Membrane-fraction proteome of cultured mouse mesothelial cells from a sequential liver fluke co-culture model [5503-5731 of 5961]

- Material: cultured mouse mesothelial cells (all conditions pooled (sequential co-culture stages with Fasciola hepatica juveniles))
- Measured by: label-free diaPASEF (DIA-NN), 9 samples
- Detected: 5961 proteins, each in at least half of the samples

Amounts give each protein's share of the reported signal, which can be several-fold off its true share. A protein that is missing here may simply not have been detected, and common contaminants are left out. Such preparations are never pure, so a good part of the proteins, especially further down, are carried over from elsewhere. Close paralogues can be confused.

Fbxl19 (F-box/LRR-repeat protein 19) [Q6PB97]: 7 ppm; Cnih1 (Protein cornichon homolog 1) [O35372]: 7 ppm, seen in 8 of 9, annotated in: endoplasmic reticulum and Golgi; Grk6 (G protein-coupled receptor kinase 6) [O70293]: 6.9 ppm, seen in 6 of 9, annotated in: membrane; Tle5 (TLE family member 5) [P63002]: 6.9 ppm, seen in 8 of 9, annotated in: nucleus; Plpp6 (Polyisoprenoid diphosphate/phosphate phosphohydrolase PLPP6) [Q9D4F2]: 6.9 ppm, seen in 6 of 9, annotated in: endoplasmic reticulum and nucleus; Nfat5 (Nuclear factor of activated T-cells 5) [Q9WV30]: 6.9 ppm, annotated in: nucleus and cytoplasm; Tnfrsf21 (Tumor necrosis factor receptor superfamily member 21) [Q9EPU5]: 6.9 ppm, seen in 8 of 9, annotated in: cell membrane; Kdm5c (Lysine-specific demethylase 5C) [P41230]: 6.9 ppm, seen in 7 of 9, annotated in: nucleus; Fanca (Fanconi anemia group A protein homolog) [Q9JL70]: 6.9 ppm, seen in 7 of 9, annotated in: nucleus and cytoplasm; Slc22a23 (Solute carrier family 22 member 23) [Q3UHH2]: 6.9 ppm, seen in 7 of 9, annotated in: membrane; Ctu1 (Cytoplasmic tRNA 2-thiolation protein 1) [Q99J10]: 6.8 ppm, annotated in: cytoplasm; Anapc11 (Anaphase-promoting complex subunit 11) [Q9CPX9]: 6.8 ppm, annotated in: cytoplasm and nucleus; Mmtag2 (Multiple myeloma tumor-associated protein 2 homolog) [Q99LX5]: 6.8 ppm, seen in 8 of 9.
P10404 (MLV-related proviral Env polyprotein): 6.8 ppm, seen in 8 of 9, annotated in: virion membrane and cell membrane; Nmes1 (Normal mucosa of esophagus-specific gene 1 protein) [Q810Q5]: 6.7 ppm, seen in 7 of 9, annotated in: nucleus; Nubp1 (Cytosolic Fe-S cluster assembly factor NUBP1) [Q9R060]: 6.7 ppm, seen in 7 of 9, annotated in: cytoplasm and nucleus; Elp4 (Elongator complex protein 4) [Q9ER73]: 6.7 ppm, annotated in: cytoplasm and nucleus; Ankrd13a (Ankyrin repeat domain-containing protein 13A) [Q80UP5]: 6.7 ppm, annotated in: cell membrane and late endosome; Cmip (C-Maf-inducing protein) [Q9D486]: 6.7 ppm, seen in 8 of 9, annotated in: nucleus and cytoplasm; Sp1 (Transcription factor Sp1) [O89090]: 6.7 ppm, seen in 8 of 9, annotated in: nucleus and cytoplasm; Tmem134 (Transmembrane protein 134) [Q8R0J4]: 6.7 ppm, seen in 6 of 9, annotated in: membrane and cytoplasm; Khnyn (Protein KHNYN) [Q80U38]: 6.7 ppm, seen in 8 of 9; Zfyve9 (Zinc finger FYVE domain-containing protein) [A2A8R0]: 6.7 ppm, seen in 8 of 9; Smg9 (Nonsense-mediated mRNA decay factor SMG9) [Q9DB90]: 6.7 ppm; Rnf25 (E3 ubiquitin-protein ligase RNF25) [Q9QZR0]: 6.7 ppm, annotated in: cytoplasm; Rpusd2 (Pseudouridylate synthase RPUSD2) [Q149F1]: 6.7 ppm, seen in 8 of 9.
Dennd2b (DENN domain-containing protein 2B) [Q924W7]: 6.6 ppm, seen in 8 of 9, annotated in: cytoplasm and cell cortex; F2r (Proteinase-activated receptor 1) [P30558]: 6.6 ppm, annotated in: cell membrane; Elp5 (Elongator complex protein 5) [Q99L85]: 6.6 ppm, seen in 7 of 9, annotated in: nucleus and cytoplasm; Dip2c (Dip2c protein) [B2RQ71]: 6.6 ppm; Smim14 (Small integral membrane protein 14) [Q91VT8]: 6.6 ppm, seen in 8 of 9, annotated in: endoplasmic reticulum; Kdm4a (Lysine-specific demethylase 4A) [Q8BW72]: 6.6 ppm, annotated in: nucleus; Znf281 (Zinc finger protein 281) [Q99LI5]: 6.6 ppm, annotated in: nucleus; Itgb1bp1 (Integrin beta-1-binding protein 1) [O35671]: 6.6 ppm, seen in 6 of 9, annotated in: nucleus and cytoplasm; Ttc33 (Tetratricopeptide repeat protein 33) [Q9D6K7]: 6.6 ppm, seen in 8 of 9; Tmem143 (Transmembrane protein 143) [Q8VD26]: 6.6 ppm, seen in 6 of 9, annotated in: membrane; Gga3 (ADP-ribosylation factor-binding protein GGA3) [Q8BMI3]: 6.6 ppm, seen in 7 of 9, annotated in: Golgi and endosome membrane; Cdk12 (Cyclin-dependent kinase 12) [Q14AX6]: 6.6 ppm, annotated in: nucleus; Arhgap23 (Rho GTPase-activating protein 23) [Q69ZH9]: 6.6 ppm, seen in 8 of 9.
Ifrd1 (Interferon-related developmental regulator 1) [P19182]: 6.6 ppm, seen in 6 of 9; Oard1 (ADP-ribose glycohydrolase OARD1) [Q8R5F3]: 6.6 ppm, annotated in: nucleus and nucleoplasm; Il17ra (Interleukin-17 receptor A) [Q60943]: 6.5 ppm, seen in 6 of 9, annotated in: cell membrane; Dot1l (Histone-lysine N-methyltransferase, H3 lysine-79 specific) [Q6XZL8]: 6.5 ppm, seen in 8 of 9; Dbf4 (Protein DBF4 homolog A) [Q9QZ41]: 6.5 ppm, seen in 8 of 9, annotated in: nucleus; Mapkap1 (Target of rapamycin complex 2 subunit MAPKAP1) [Q8BKH7]: 6.5 ppm, annotated in: cell membrane and endoplasmic reticulum; Usp30 (Ubiquitin carboxyl-terminal hydrolase 30) [Q3UN04]: 6.5 ppm, annotated in: mitochondrion; Scly (Selenocysteine lyase) [Q9JLI6]: 6.5 ppm, seen in 7 of 9, annotated in: cytoplasm and cytosol; Gmpr2 (GMP reductase 2) [Q99L27]: 6.5 ppm, seen in 7 of 9; Zkscan8 (Zinc finger protein with KRAB and SCAN domains 8) [Q8BSL0]: 6.5 ppm, seen in 6 of 9; Zhx1 (Zinc fingers and homeoboxes protein 1) [P70121]: 6.5 ppm, annotated in: nucleus; Morc3 (MORC family CW-type zinc finger protein 3) [F7BJB9]: 6.5 ppm, seen in 7 of 9, annotated in: nucleus and nucleoplasm; Rbsn (Rabenosyn-5) [Q80Y56]: 6.4 ppm, seen in 7 of 9, annotated in: cell membrane and early endosome membrane.
Ntan1 (Protein N-terminal asparagine amidohydrolase) [Q64311]: 6.4 ppm, seen in 6 of 9, annotated in: cytoplasm; Pdcd2l (Programmed cell death protein 2-like) [Q8C5N5]: 6.4 ppm, seen in 7 of 9; Ppcs (Phosphopantothenate--cysteine ligase) [Q8VDG5]: 6.4 ppm, seen in 5 of 9; Ccdc80 (Coiled-coil domain-containing protein 80) [Q8R2G6]: 6.4 ppm, seen in 6 of 9, annotated in: secreted and extracellular space; Aco1 (Cytoplasmic aconitate hydratase) [P28271]: 6.4 ppm, annotated in: cytoplasm and cytosol; Mtmr6 (Phosphatidylinositol-3,5-bisphosphate 3-phosphatase MTMR6) [Q8VE11]: 6.4 ppm, annotated in: cytoplasm and endoplasmic reticulum; Tmem201 (Transmembrane protein 201) [A2A8U2]: 6.4 ppm, annotated in: nucleus; Raf1 (RAF proto-oncogene serine/threonine-protein kinase) [Q99N57]: 6.4 ppm, seen in 8 of 9, annotated in: cytoplasm and cell membrane; Pts (6-pyruvoyl tetrahydrobiopterin synthase) [Q9R1Z7]: 6.4 ppm, seen in 6 of 9; Mlst8 (Target of rapamycin complex subunit LST8) [Q9DCJ1]: 6.3 ppm, annotated in: lysosome and cytoplasm; Pex12 (Peroxisome assembly protein 12) [Q8VC48]: 6.3 ppm, seen in 8 of 9, annotated in: peroxisome; Bmpr2 (Bone morphogenetic protein receptor type-2) [O35607]: 6.3 ppm, seen in 8 of 9, annotated in: cell membrane; Gnpda2 (Glucosamine-6-phosphate deaminase 2) [Q9CRC9]: 6.3 ppm, seen in 6 of 9, annotated in: cytoplasm.
Cfap36 (Cilia- and flagella-associated protein 36) [Q8C6E0]: 6.3 ppm, seen in 6 of 9, annotated in: nucleus and cytoplasm; Zscan21 (Zinc finger and SCAN domain-containing protein 21) [Q07231]: 6.3 ppm, seen in 6 of 9, annotated in: nucleus; Dhrs11 (Dehydrogenase/reductase SDR family member 11) [Q3U0B3]: 6.3 ppm, seen in 7 of 9, annotated in: secreted; Fntb (Protein farnesyltransferase subunit beta) [Q8K2I1]: 6.3 ppm, seen in 8 of 9; Smarcd1 (SWI/SNF-related matrix-associated actin-dependent regulator of chromatin subfamily D member 1) [Q61466]: 6.3 ppm, seen in 7 of 9, annotated in: nucleus; Snx19 (Sorting nexin-19) [Q6P4T1]: 6.3 ppm, seen in 7 of 9, annotated in: early endosome membrane and cytoplasmic vesicle membrane; Ncoa6 (Nuclear receptor coactivator 6) [Q9JL19]: 6.3 ppm, seen in 8 of 9, annotated in: nucleus; Atp10a (Phospholipid-transporting ATPase VA) [O54827]: 6.2 ppm, seen in 7 of 9, annotated in: cell membrane and endoplasmic reticulum; Eef1akmt4-Ece2/Eef1akmt4 (EEF1AKMT4-ECE2 readthrough transcript protein) [P0DPD9]: 6.2 ppm, seen in 7 of 9, annotated in: Golgi and cytoplasmic vesicle; Tmem132a (Transmembrane protein 132A) [Q922P8]: 6.2 ppm, seen in 8 of 9, annotated in: Golgi and endoplasmic reticulum; Tprkb (EKC/KEOPS complex subunit Tprkb) [Q8QZZ7]: 6.2 ppm, annotated in: cytoplasm and cytosol; Hira (Protein HIRA) [Q61666]: 6.2 ppm, seen in 7 of 9, annotated in: nucleus and pml body; Usp46 (Ubiquitin carboxyl-terminal hydrolase 46) [P62069]: 6.2 ppm, annotated in: cytoplasm.
Pank3 (Pantothenate kinase 3) [Q8R2W9]: 6.2 ppm, seen in 5 of 9, annotated in: cytoplasm; Kiaa1549 (UPF0606 protein KIAA1549) [Q68FD9]: 6.1 ppm, seen in 6 of 9, annotated in: membrane and cell projection; Rnf130 (E3 ubiquitin-protein ligase RNF130) [Q8VEM1]: 6.1 ppm, annotated in: membrane and cytoplasm; Ift172 (Intraflagellar transport protein 172 homolog) [Q6VH22]: 6.1 ppm, seen in 8 of 9, annotated in: cell projection and cilium; Arhgef5 (Rho guanine nucleotide exchange factor 5) [E9Q7D5]: 6.1 ppm, seen in 8 of 9, annotated in: nucleus and cytoplasm; B4galt5 (Beta-1,4-galactosyltransferase 5) [Q9JMK0]: 6.1 ppm, seen in 5 of 9, annotated in: Golgi; Trim47 (E3 ubiquitin-protein ligase TRIM47) [Q8C0E3]: 6.1 ppm, seen in 5 of 9, annotated in: cytoplasm and nucleus; Ajuba (LIM domain-containing protein ajuba) [Q91XC0]: 6.1 ppm, seen in 6 of 9, annotated in: cytoplasm and cytoskeleton; Gng8 (Guanine nucleotide-binding protein G(I)/G(S)/G(O) subunit gamma-8) [P63078]: 6 ppm, seen in 8 of 9, annotated in: cell membrane; Mtbp (Mdm2-binding protein) [Q8BJS8]: 6 ppm, seen in 8 of 9; Sipa1l2 (Signal-induced proliferation-associated 1-like protein 2) [Q80TE4]: 6 ppm, seen in 6 of 9; Zmym3 (Zinc finger MYM-type protein 3) [Q9JLM4]: 6 ppm, seen in 6 of 9, annotated in: nucleus; Tbpl1 (TATA box-binding protein-like 1) [P62340]: 6 ppm, seen in 8 of 9, annotated in: cytoplasm and nucleus.
Recql (ATP-dependent DNA helicase Q1) [Q9Z129]: 6 ppm, seen in 8 of 9, annotated in: nucleus; Mapk8ip3 (C-Jun-amino-terminal kinase-interacting protein 3) [Q9ESN9]: 6 ppm, seen in 5 of 9, annotated in: cytoplasm and Golgi; Arl5b (ADP-ribosylation factor-like protein 5B) [Q9D4P0]: 6 ppm, seen in 8 of 9; Aamdc (Mth938 domain-containing protein) [Q8R0P4]: 6 ppm, seen in 7 of 9, annotated in: cytoplasm; Gabarapl1 (Gamma-aminobutyric acid receptor-associated protein-like 1) [Q8R3R8]: 5.9 ppm, seen in 5 of 9, annotated in: cytoplasmic vesicle and autophagosome; Cbr1b (Carbonyl reductase (NADPH)) [A0A1B0GRG8]: 5.9 ppm, seen in 7 of 9; Rpp14 (Ribonuclease P protein subunit p14) [Q9CQH8]: 5.9 ppm, seen in 7 of 9, annotated in: nucleus and nucleolus; Adgra2 (Adhesion G protein-coupled receptor A2) [Q91ZV8]: 5.9 ppm, seen in 6 of 9, annotated in: cell membrane and cell projection; Nphp1 (Nephrocystin-1) [Q9QY53]: 5.9 ppm, seen in 7 of 9, annotated in: cell junction and adherens junction; Pde10a (cAMP and cAMP-inhibited cGMP 3',5'-cyclic phosphodiesterase 10A) [Q8CA95]: 5.9 ppm, seen in 7 of 9, annotated in: cytoplasm and cytosol; Vps37c (Vacuolar protein sorting-associated protein 37C) [Q8R105]: 5.9 ppm, annotated in: late endosome membrane; Tead4 (Transcriptional enhancer factor TEF-3) [Q62296]: 5.9 ppm, annotated in: nucleus; B3gntl1 (Queuosine-tRNA galactosyltransferase) [Q3U129]: 5.9 ppm, seen in 6 of 9, annotated in: cytoplasm.
Pkn3 (Serine/threonine-protein kinase N3) [Q8K045]: 5.9 ppm, seen in 7 of 9, annotated in: nucleus and cytoplasm; Osbpl10 (Oxysterol-binding protein-related protein 10) [S4R1M9]: 5.9 ppm, seen in 6 of 9, annotated in: cytoplasm and cytoskeleton; Amotl2 (Angiomotin-like protein 2) [Q8K371]: 5.9 ppm, annotated in: recycling endosome and cytoplasm; Znf598 (E3 ubiquitin-protein ligase ZNF598) [Q80YR4]: 5.9 ppm, seen in 7 of 9, annotated in: cytoplasm and cytosol; Sav1 (Protein salvador homolog 1) [Q8VEB2]: 5.9 ppm, seen in 7 of 9, annotated in: nucleus and cytoplasm; Smap (Small acidic protein) [Q9R0P4]: 5.8 ppm; Map3k7 (Mitogen-activated protein kinase kinase kinase 7) [Q62073]: 5.8 ppm, seen in 8 of 9, annotated in: cytoplasm and cell membrane; Mtmr3 (Phosphatidylinositol-3,5-bisphosphate 3-phosphatase MTMR3) [Q8K296]: 5.8 ppm, seen in 8 of 9, annotated in: cytoplasm and cytosol; Mafg (Transcription factor MafG) [O54790]: 5.8 ppm, seen in 7 of 9, annotated in: nucleus; Camsap2 (Calmodulin-regulated spectrin-associated protein 2) [Q8C1B1]: 5.8 ppm, seen in 8 of 9, annotated in: cytoplasm and cytoskeleton; Csnk1e (Casein kinase I isoform epsilon) [Q9JMK2]: 5.8 ppm, seen in 5 of 9, annotated in: cytoplasm and nucleus; Arf1 (ADP-ribosylation factor 1) [P84078]: 5.8 ppm, seen in 6 of 9, annotated in: Golgi and synapse; Arhgap22 (Rho GTPase-activating protein 22) [Q8BL80]: 5.8 ppm, seen in 6 of 9, annotated in: cytoplasm and nucleus.
Ercc6l (DNA excision repair protein ERCC-6-like) [Q8BHK9]: 5.8 ppm, seen in 8 of 9, annotated in: chromosome and centromere; Znf787 (Zinc finger protein 787) [Q8BIF9]: 5.8 ppm, seen in 7 of 9, annotated in: nucleus; Itpka (Inositol-trisphosphate 3-kinase A) [Q8R071]: 5.8 ppm, annotated in: cytoplasm and cytoskeleton; Usp13 (Ubiquitin carboxyl-terminal hydrolase 13) [Q5BKP2]: 5.8 ppm, seen in 7 of 9, annotated in: cytoplasm; Scyl3 (Protein-associating with the carboxyl-terminal domain of ezrin) [Q9DBQ7]: 5.8 ppm, annotated in: cytoplasm and Golgi; Ank2 (Ankyrin-2) [Q8C8R3]: 5.8 ppm, seen in 8 of 9, annotated in: cytoplasm and cytoskeleton; Vangl1 (Vang-like protein 1) [Q80Z96]: 5.7 ppm, seen in 8 of 9, annotated in: cell membrane; Samd8 (Sphingomyelin synthase-related protein 1) [Q9DA37]: 5.7 ppm, seen in 7 of 9, annotated in: endoplasmic reticulum; Taf6 (Transcription initiation factor TFIID subunit 6) [Q62311]: 5.7 ppm, seen in 8 of 9, annotated in: nucleus; Zc3h8 (Zinc finger CCCH domain-containing protein 8) [Q9JJ48]: 5.7 ppm, annotated in: nucleus; Lig4 (DNA ligase 4) [Q8BTF7]: 5.7 ppm, seen in 5 of 9, annotated in: nucleus; Gkap1 (G kinase-anchoring protein 1) [Q9JMB0]: 5.7 ppm, seen in 8 of 9, annotated in: Golgi; Dop1b (Protein DOP1B) [Q3UHQ6]: 5.7 ppm, seen in 8 of 9, annotated in: early endosome membrane and Golgi.
Tipin (TIMELESS-interacting protein) [Q91WA1]: 5.6 ppm, seen in 6 of 9, annotated in: cytoplasm and nucleus; Caskin2 (Caskin-2) [Q8VHK1]: 5.6 ppm, seen in 6 of 9, annotated in: cytoplasm; Heatr5b (HEAT repeat-containing protein 5B) [Q8C547]: 5.6 ppm, seen in 8 of 9, annotated in: cytoplasm and perinuclear region; Adck2 (Uncharacterized aarF domain-containing protein kinase 2) [Q6NSR3]: 5.6 ppm, annotated in: mitochondrion and membrane; Usp40 (Ubiquitin carboxyl-terminal hydrolase 40) [Q8BWR4]: 5.6 ppm, seen in 5 of 9; Efemp2 (EGF-containing fibulin-like extracellular matrix protein 2) [Q9WVJ9]: 5.6 ppm, seen in 7 of 9, annotated in: secreted and extracellular space; Ubn2 (Ubinuclein-2) [Q80WC1]: 5.6 ppm, seen in 8 of 9; Chmp5 (Charged multivesicular body protein 5) [Q9D7S9]: 5.6 ppm, seen in 7 of 9, annotated in: cytoplasm and cytosol; Actr5 (Actin-related protein 5) [Q80US4]: 5.6 ppm, seen in 7 of 9, annotated in: nucleus; Rpap1 (RNA polymerase II-associated protein 1) [Q80TE0]: 5.6 ppm, seen in 8 of 9, annotated in: nucleus; Tax1bp3 (Tax1-binding protein 3) [Q9DBG9]: 5.5 ppm, seen in 6 of 9, annotated in: cytoplasm and nucleus; Kansl2 (KAT8 regulatory NSL complex subunit 2) [Q8BQR4]: 5.5 ppm, seen in 7 of 9, annotated in: nucleus and mitochondrion; Cyth3 (Cytohesin-3) [O08967]: 5.5 ppm, seen in 6 of 9, annotated in: cytoplasm and cytosol.
Trip4 (Activating signal cointegrator 1) [Q9QXN3]: 5.5 ppm, seen in 5 of 9, annotated in: nucleus and cytoplasm; Nup42 (Nucleoporin NUP42) [Q8CIC2]: 5.5 ppm, annotated in: nucleus and nuclear pore complex; Atf7 (Cyclic AMP-dependent transcription factor ATF-7) [Q8R0S1]: 5.5 ppm, annotated in: nucleus and nucleoplasm; Ubac1 (Ubiquitin-associated domain-containing protein 1) [Q8VDI7]: 5.5 ppm, seen in 6 of 9, annotated in: cytoplasm; Hps3 (BLOC-2 complex member HPS3) [Q91VB4]: 5.5 ppm, seen in 7 of 9, annotated in: cytoplasm and cytosol; Mbip (MAP3K12-binding inhibitory protein 1) [Q99LQ1]: 5.5 ppm, seen in 7 of 9, annotated in: nucleus and cytoplasm; Znf516 (Zinc finger protein 516) [Q7TSH3]: 5.5 ppm, seen in 7 of 9, annotated in: nucleus; Tent2 (Poly(A) RNA polymerase GLD2) [Q91YI6]: 5.4 ppm, annotated in: cytoplasm and nucleus; Trmt10a (tRNA methyltransferase 10 homolog A) [Q8C1Z8]: 5.4 ppm, seen in 6 of 9, annotated in: nucleus and nucleolus; Bdh2 (Dehydrogenase/reductase SDR family member 6) [Q8JZV9]: 5.4 ppm, seen in 6 of 9, annotated in: cytoplasm; Cnksr3 (Connector enhancer of kinase suppressor of ras 3) [Q8BMA3]: 5.4 ppm, annotated in: cytoplasm and apical cell membrane; Heatr5a (HEAT repeat-containing protein 5A) [Q5PRF0]: 5.4 ppm; Atg2b (Autophagy-related protein 2 homolog B) [Q80XK6]: 5.4 ppm, seen in 5 of 9, annotated in: preautophagosomal structure membrane and lipid droplet.
Stbd1 (Starch-binding domain-containing protein 1) [Q8C7E7]: 5.4 ppm, seen in 8 of 9, annotated in: preautophagosomal structure membrane and endoplasmic reticulum; Ift20 (Intraflagellar transport protein 20 homolog) [Q61025]: 5.3 ppm, annotated in: Golgi and cytoplasm; Pank2 (Pantothenate kinase 2, mitochondrial) [Q7M753]: 5.3 ppm, annotated in: cytoplasm and cytosol; Atf2 (Cyclic AMP-dependent transcription factor ATF-2) [P16951]: 5.3 ppm, annotated in: nucleus and cytoplasm; Ackr3 (Atypical chemokine receptor 3) [P56485]: 5.3 ppm, seen in 8 of 9, annotated in: cell membrane and early endosome; Dtd1 (D-aminoacyl-tRNA deacylase 1) [Q9DD18]: 5.3 ppm, annotated in: nucleus and cytoplasm; Map4k3 (Mitogen-activated protein kinase kinase kinase kinase 3) [Q99JP0]: 5.3 ppm; Fbxo9 (F-box only protein 9) [Q8BK06]: 5.3 ppm, seen in 5 of 9, annotated in: cytoplasm; Rgp1 (RAB6A-GEF complex partner protein 2) [Q8BHT7]: 5.3 ppm, seen in 8 of 9, annotated in: cytoplasm and cytosol; Magi3 (Membrane-associated guanylate kinase, WW and PDZ domain-containing protein 3) [Q9EQJ9]: 5.3 ppm, annotated in: cell membrane and cell junction; Clk4 (Dual specificity protein kinase CLK4) [O35493]: 5.2 ppm, annotated in: nucleus; Rnf114 (E3 ubiquitin-protein ligase RNF114) [Q9ET26]: 5.2 ppm, seen in 6 of 9, annotated in: cytoplasm and nucleus; Bcar3 (Breast cancer anti-estrogen resistance protein 3 homolog) [Q9QZK2]: 5.2 ppm, seen in 7 of 9, annotated in: cytoplasm and cell junction.
Clic5 (Chloride intracellular channel protein 5) [Q8BXK9]: 5.2 ppm, seen in 5 of 9, annotated in: Golgi and cytoplasm; Runx1 (Runt-related transcription factor 1) [Q03347]: 5.2 ppm, annotated in: nucleus; Clcn5 (H(+)/Cl(-) exchange transporter 5) [Q9WVD4]: 5.2 ppm, seen in 5 of 9, annotated in: Golgi and endosome membrane; Klhl5 (Kelch-like 5) [E9Q1L2]: 5.2 ppm; Tarbp2 (RISC-loading complex subunit TARBP2) [P97473]: 5.2 ppm, seen in 6 of 9, annotated in: cytoplasm and perinuclear region; Rbm4 (RNA-binding protein 4) [Q8C7Q4]: 5.2 ppm, seen in 8 of 9, annotated in: nucleus and nucleolus; Jund (Transcription factor JunD) [P15066]: 5.2 ppm, seen in 6 of 9, annotated in: nucleus; Med13 (Mediator of RNA polymerase II transcription subunit 13) [Q5SWW4]: 5.2 ppm, annotated in: nucleus; Spindoc (Spindlin interactor and repressor of chromatin-binding protein) [Q05AH6]: 5.1 ppm, seen in 7 of 9, annotated in: nucleus and chromosome; Tcf25 (Ribosome quality control complex subunit TCF25) [Q8R3L2]: 5.1 ppm, annotated in: nucleus and cytoplasm; Fhip1b (FHF complex subunit HOOK-interacting protein 1B) [Q3U2I3]: 5.1 ppm, seen in 7 of 9; 2310022A10Rik (Uncharacterized protein C19orf47 homolog) [A0A087WRI8]: 5.1 ppm; Hltf (Helicase-like transcription factor) [Q6PCN7]: 5.1 ppm, seen in 6 of 9, annotated in: cytoplasm and nucleus.
Adhfe1 (Hydroxyacid-oxoacid transhydrogenase, mitochondrial) [Q8R0N6]: 5.1 ppm, seen in 6 of 9, annotated in: mitochondrion; Rin1 (Ras and Rab interactor 1) [Q921Q7]: 5 ppm, seen in 6 of 9, annotated in: cytoplasm and membrane; C1s2/C1s1 (Complement C1s-1 subcomponent) [Q8CFG8]: 5 ppm, seen in 7 of 9, annotated in: secreted and cell surface; Zfp597 (Zinc finger protein 597) [E9Q6S0]: 5 ppm, seen in 6 of 9; Mcrs1 (Microspherule protein 1) [Q99L90]: 5 ppm, seen in 7 of 9, annotated in: nucleus and nucleolus; Usp32 (Ubiquitin carboxyl-terminal hydrolase 32) [F8VPZ3]: 5 ppm, seen in 7 of 9, annotated in: Golgi; Serpinb8 (Serpin B8) [O08800]: 5 ppm, seen in 7 of 9, annotated in: cytoplasm; Hps5 (BLOC-2 complex member HPS5) [P59438]: 5 ppm, seen in 8 of 9, annotated in: cytoplasm and cytosol; Plekha5 (Pleckstrin homology domain containing, family A member 5) [E9Q6H8]: 4.9 ppm, seen in 7 of 9; Kif3b (Kinesin-like protein KIF3B) [Q61771]: 4.9 ppm, seen in 8 of 9, annotated in: cytoplasm and cytoskeleton; Rbl1 (Retinoblastoma-like protein 1) [Q64701]: 4.9 ppm, annotated in: nucleus; Ezh2 (Histone-lysine N-methyltransferase EZH2) [Q61188]: 4.9 ppm, seen in 8 of 9, annotated in: nucleus and chromosome; Npr2 (Atrial natriuretic peptide receptor 2) [Q6VVW5]: 4.9 ppm, seen in 7 of 9, annotated in: cell membrane.
Idnk (Probable gluconokinase) [Q8R0J8]: 4.9 ppm, seen in 6 of 9; Alkbh3 (Alpha-ketoglutarate-dependent dioxygenase alkB homolog 3) [Q8K1E6]: 4.9 ppm, seen in 6 of 9, annotated in: nucleus and cytoplasm; Taf1 (Transcription initiation factor TFIID subunit 1) [Q80UV9]: 4.9 ppm, seen in 7 of 9, annotated in: nucleus; Rybp (RING1 and YY1-binding protein) [Q8CCI5]: 4.9 ppm, annotated in: nucleus and cytoplasm; Atrip (ATR-interacting protein) [Q8BMG1]: 4.9 ppm, seen in 7 of 9, annotated in: nucleus; Dab2ip (Disabled homolog 2-interacting protein) [Q3UHC7]: 4.9 ppm, seen in 6 of 9, annotated in: cytoplasm and cell membrane; Rxra (Retinoic acid receptor RXR-alpha) [P28700]: 4.9 ppm, seen in 5 of 9, annotated in: nucleus and cytoplasm; Bmp1 (Bone morphogenetic protein 1) [P98063]: 4.9 ppm, seen in 7 of 9, annotated in: Golgi and secreted; Pml (Protein PML) [Q60953]: 4.8 ppm, seen in 7 of 9, annotated in: nucleus and nucleoplasm; Zhx3 (Zinc fingers and homeoboxes protein 3) [Q8C0Q2]: 4.8 ppm, seen in 8 of 9, annotated in: nucleus; Eef2k (Eukaryotic elongation factor 2 kinase) [O08796]: 4.8 ppm, seen in 5 of 9; Clcn4 (H(+)/Cl(-) exchange transporter 4) [Q61418]: 4.8 ppm, annotated in: early endosome membrane and late endosome membrane; Zbtb20 (Zinc finger and BTB domain-containing protein 20) [Q8K0L9]: 4.8 ppm, annotated in: nucleus.
Smc6 (Structural maintenance of chromosomes protein 6) [Q924W5]: 4.8 ppm, seen in 7 of 9, annotated in: nucleus and chromosome; Snrnp35 (U11/U12 small nuclear ribonucleoprotein 35 kDa protein) [Q9D384]: 4.7 ppm, annotated in: nucleus; Nova1 (RNA-binding protein Nova-1) [Q9JKN6]: 4.7 ppm, seen in 8 of 9, annotated in: nucleus; Sp2 (Transcription factor Sp2) [Q9D2H6]: 4.7 ppm, seen in 8 of 9, annotated in: nucleus; Hs6st1 (Heparan-sulfate 6-O-sulfotransferase 1) [Q9QYK5]: 4.7 ppm, seen in 6 of 9, annotated in: membrane; Dicer1 (Endoribonuclease Dicer) [Q8R418]: 4.7 ppm, seen in 6 of 9, annotated in: cytoplasm; Ralgapa2 (Ral GTPase-activating protein subunit alpha-2) [A3KGS3]: 4.7 ppm, seen in 7 of 9, annotated in: cytoplasm; Tex30 (Testis-expressed protein 30) [Q3TUU5]: 4.6 ppm; Bach1 (Transcription regulator protein BACH1) [P97302]: 4.6 ppm, seen in 7 of 9, annotated in: nucleus; Wdr41 (WD repeat-containing protein 41) [Q3UDP0]: 4.6 ppm, seen in 6 of 9, annotated in: cytoplasm; Gba1 (Lysosomal acid glucosylceramidase) [P17439]: 4.6 ppm, seen in 6 of 9, annotated in: lysosome; Mpi (Mannose-6-phosphate isomerase) [Q924M7]: 4.6 ppm, seen in 7 of 9, annotated in: cytoplasm; Sirt4 (NAD-dependent protein lipoamidase sirtuin-4, mitochondrial) [Q8R216]: 4.6 ppm, seen in 7 of 9, annotated in: mitochondrion.
Ythdc2 (3'-5' RNA helicase YTHDC2) [B2RR83]: 4.6 ppm, seen in 8 of 9, annotated in: cytoplasm and perinuclear region; Supt3 (SPT3, SAGA and STAGA complex component) [Q8BVY4]: 4.5 ppm, seen in 5 of 9; Cyld (Ubiquitin carboxyl-terminal hydrolase CYLD) [Q80TQ2]: 4.5 ppm, seen in 5 of 9, annotated in: cytoplasm and perinuclear region; Lrrc41 (Leucine-rich repeat-containing protein 41) [Q8K1C9]: 4.5 ppm, seen in 5 of 9; Fam120c (Constitutive coactivator of PPAR-gamma-like protein 2) [Q8C3F2]: 4.5 ppm, seen in 8 of 9; Ulk1 (Serine/threonine-protein kinase ULK1) [O70405]: 4.4 ppm, seen in 6 of 9, annotated in: cytoplasm and cytosol; Lztr1 (Leucine-zipper-like transcriptional regulator 1) [Q9CQ33]: 4.4 ppm, annotated in: endomembrane system and recycling endosome; Kdm6a (Lysine-specific demethylase 6A) [O70546]: 4.4 ppm, seen in 8 of 9, annotated in: nucleus.